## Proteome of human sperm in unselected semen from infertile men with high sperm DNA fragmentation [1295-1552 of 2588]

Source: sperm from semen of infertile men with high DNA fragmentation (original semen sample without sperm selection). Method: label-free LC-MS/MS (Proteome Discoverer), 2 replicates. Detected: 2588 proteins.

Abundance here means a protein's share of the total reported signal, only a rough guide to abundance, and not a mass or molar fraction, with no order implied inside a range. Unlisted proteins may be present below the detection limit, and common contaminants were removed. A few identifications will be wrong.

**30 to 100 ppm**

| gene name | protein id |
| --- | --- |
| ABCF1 | Q8NE71 |
| ACOT7 | O00154 |
| AGAP2 | Q99490 |
| AGRP | O00253 |
| AHNAK | Q09666 |
| AK2 | P54819 |
| ANKRD28 | O15084 |
| ANXA11 | P50995 |
| AP2M1 | C9JPV8 |
| AP2S1 | X6R390 |
| APOO | Q9BUR5 |
| AQP7 | Q5T5M1 |
| ARCN1 | P48444 |
| ARFIP1 | P53367 |
| ARL1 | P40616 |
| ATP6V0A1 | B7Z2A9 |
| ATP6V1E2 | Q96A05 |
| ATP8A2 | A0A804HLG3 |
| AXIN2 | Q9Y2T1 |
| B4GAT1 | O43505 |
| BACH1 | O14867 |
| BAG5 | Q9UL15 |
| BBS9 | A0A5F9ZGX9 |
| BOD1L2 | Q8IYS8 |
| BPGM | P07738 |
| BRI3BP | Q8WY22 |
| CABS1 | Q96KC9 |
| CACYBP | Q9HB71 |
| CAD | P27708 |
| CCDC40 | Q4G0X9 |
| CCDC63 | Q8NA47 |
| CCDC65 | F8VR42 |
| CCDC88B | H7BY33 |
| CD38 | P28907 |
| CDC42 | P60953 |
| CDRT15 | Q96T59 |
| CENPA | F8WD88 |
| CFAP276 | Q5T5A4 |
| CFAP47 | Q6ZTR5 |
| CFAP69 | A5D8W1 |
| CFAP70 | Q5T0N1 |
| CFAP96 | A7E2U8 |
| CLGN | O14967 |
| CLIC4 | Q9Y696 |
| CMAS | Q8NFW8 |
| CMPK2 | Q5EBM0 |
| COX6B1 | P14854 |
| CPTP | Q5TA50 |
| CSNK1G1 | A0A0U1RQY7 |
| CST4 | P01036 |
| CTSG | P08311 |
| CUTA | O60888 |
| CYB5B | A0A8I5KP74 |
| DCTN3 | X6RCK5 |
| DCTN4 | Q9UJW0 |
| DDX19B | Q9UMR2 |
| DDX4 | Q9NQI0 |
| DEFB105A | Q8NG35 |
| DHRS7 | Q9Y394 |
| DLG5 | A0A0A0MSL1 |
| DLST | P36957 |
| DMAC2L | Q99766 |
| DNAH14 | A0A804HLD3 |
| DNAJB11 | Q9UBS4 |
| DOP1B | Q9Y3R5 |
| DRC3 | Q9H069 |
| DSTN | P60981 |
| EEF1E1 | O43324 |
| EFCAB3 | Q8N7B9 |
| EFCAB5 | A4FU69 |
| EIF2B4 | E7ERK9 |
| EIF2S3 | P41091 |
| EIF3B | P55884 |
| EIF3E | A0A7I2V3I2 |
| EIF3M | Q7L2H7 |
| ELOC | Q15369 |
| ENKUR | Q5VV23 |
| ERBB2 | P04626 |
| ERO1B | A0A8I5KWQ1 |
| ETFDH | A0A804HJT7 |
| F5H5P2 | F5H5P2 |
| FDXR | A0A0A0MT64 |
| FKBP15 | A0A8I5KX71 |
| GAN | Q9H2C0 |
| GART | P22102 |
| GAS8 | O95995 |
| GCN1 | Q92616 |
| GDF15 | Q99988 |
| GLA | A0A3B3IUC4 |
| GNAO1 | P09471 |
| GNB1 | P62873 |
| GNPDA1 | P46926 |
| GPC1 | P35052 |
| GPC4 | O75487 |
| GSTM4 | Q03013 |
| HAL | P42357 |
| HDAC6 | Q9UBN7 |
| HEBP2 | Q9Y5Z4 |
| HIBCH | Q6NVY1 |
| HNRNPK | P61978 |
| HSDL2 | Q6YN16 |
| HTRA1 | Q92743 |
| IDH3B | O43837 |
| IFT70A | Q86WT1 |
| IGBP1 | P78318 |
| IMMP2L | Q96T52 |
| INTS1 | Q8N201 |
| IPO7 | O95373 |
| IQCD | Q96DY2 |
| IQCF6 | A0A590UJ54 |
| ISOC1 | Q96CN7 |
| ITM2B | A0A3B3IUC0 |
| IZUMO2 | Q6UXV1 |
| KIAA1755 | Q5JYT7 |
| KLK11 | Q9UBX7 |
| LAMC1 | P11047 |
| LANCL1 | E9PHS0 |
| LCN2 | P80188 |
| LGALS3 | P17931 |
| LIMCH1 | H0Y8P3 |
| LIPE | Q05469 |
| LMNB1 | E9PBF6 |
| LRG1 | P02750 |
| LRP1B | Q9NZR2 |
| LRRC23 | Q53EV4 |
| LSAMP | Q13449 |
| MARCHF11 | H0Y9K6 |
| MAT2A | P31153 |
| MATN2 | O00339 |
| MKKS | Q9HB66 |
| MLPH | Q9BV36 |
| MT-ATP6 | P00846 |
| MYADM | Q96S97 |
| MYO9A | H3BRD5 |
| MYOF | Q9NZM1 |
| NAA15 | Q9BXJ9 |
| NCCRP1 | Q6ZVX7 |
| NDUFA9 | Q16795 |
| NDUFS2 | A0A7I2V3J6 |
| NDUFV2 | E7EPT4 |
| NEB | P20929 |
| NIBAN2 | Q96TA1 |
| NLRP3 | Q96P20 |
| NME4 | F2Z2X0 |
| NME5 | P56597 |
| NPM1 | A0A7I2V5S2 |
| NTMT1 | Q9BV86 |
| NUCB1 | Q02818 |
| NUP35 | Q8NFH5 |
| NUP54 | Q7Z3B4 |
| NUP58 | Q9BVL2 |
| OLFM4 | Q6UX06 |
| OXSM | Q9NWU1 |
| PCYT1A | P49585 |
| PDCD5 | K7EQA1 |
| PDCD6 | O75340 |
| PDGFRA | P16234 |
| PDXDC1 | Q6P996 |
| PEBP4 | Q96S96 |
| PEX11B | O96011 |
| PGLS | O95336 |
| PGM3 | A0A494C0G1 |
| PIAS1 | O75925 |
| PIP4K2C | Q8TBX8 |
| PLA1A | G5E9W0 |
| PLAA | Q9Y263 |
| PLBD1 | Q6P4A8 |
| PLCZ1 | Q86YW0 |
| PLOD1 | Q02809 |
| PNPT1 | Q8TCS8 |
| POTEE | Q6S8J3 |
| PPIL6 | Q8IXY8 |
| PPM1A | P35813 |
| PPP2R1B | P30154 |
| PRKACG | P22612 |
| PRKDC | P78527 |
| PRPSAP1 | Q14558 |
| PRSS12 | P56730 |
| PRSS55 | Q6UWB4 |
| PSIP1 | O75475 |
| PSMD14 | O00487 |
| PSME1 | Q06323 |
| PSME3 | K9J957 |
| PTGDS | P41222 |
| PTGR2 | Q8N8N7 |
| PTPRD | F5GWR7 |
| PTPRS | G8JL96 |
| PURA | Q00577 |
| PXDN | Q92626 |
| PYCR3 | Q53H96 |
| QDPR | P09417 |
| RAB5C | P51148 |
| RAB8B | H0YNE9 |
| RAD23A | A0A494C0B4 |
| RAE1 | P78406 |
| RALB | P11234 |
| RHOC | Q5JR08 |
| RNF17 | Q9BXT8 |
| RPL17 | J3KRX5 |
| RPL23A | K7EJV9 |
| RPL24 | P83731 |
| RPL3L | Q92901 |
| RPS13 | P62277 |
| RPS14 | A0A2R8Y811 |
| RPS25 | P62851 |
| SCRN1 | Q12765 |
| SDF2L1 | Q9HCN8 |
| SEC31A | H7BXG7 |
| SERPINB5 | P36952 |
| SERPING1 | A0A7I2V2D2 |
| SERPINH1 | E9PK86 |
| SEZ6L2 | A0A087WYL5 |
| SH3GL3 | Q99963 |
| SLC25A19 | Q9HC21 |
| SPAG8 | H7C4J6 |
| SPAG9 | O60271 |
| SPATC1 | Q76KD6 |
| SPINT1 | O43278 |
| SPOCK1 | Q08629 |
| SRSF7 | Q16629 |
| SSR4 | P51571 |
| STT3A | P46977 |
| STX7 | O15400 |
| SYNGR1 | B5MCD7 |
| SYNGR2 | O43760 |
| TAGLN2 | X6RJP6 |
| TALDO1 | P37837 |
| TBCE | Q15813 |
| TBL2 | Q9Y4P3 |
| TEX44 | Q53QW1 |
| TGM2 | P21980 |
| TKTL1 | P51854 |
| TMCO5A | Q8N6Q1 |
| TMED7-TICAM2 | A0A0A6YYA0 |
| TMEM120A | A0A024R4K9 |
| TMX4 | Q9H1E5 |
| TOM1L2 | Q6ZVM7 |
| TOMM34 | Q15785 |
| TPP1 | O14773 |
| TRAK2 | O60296 |
| TRANK1 | A0A2R8YEM9 |
| TRAPPC3 | O43617 |
| TSSK1B | Q9BXA7 |
| TTC21B | A0A7P0TAJ8 |
| TUBA4A | P68366 |
| TUBB3 | Q13509 |
| TXN | P10599 |
| UBE2D3 | H9KV45 |
| UBR4 | Q5T4S7 |
| UFD1 | C9J6N9 |
| UQCRH | P07919 |
| UQCRQ | O14949 |
| USP11 | P51784 |
| USP14 | P54578 |
| VIM | P08670 |
| WASHC4 | Q2M389 |
| WIZ | A0A2R8YFV2 |
| XPNPEP1 | Q9NQW7 |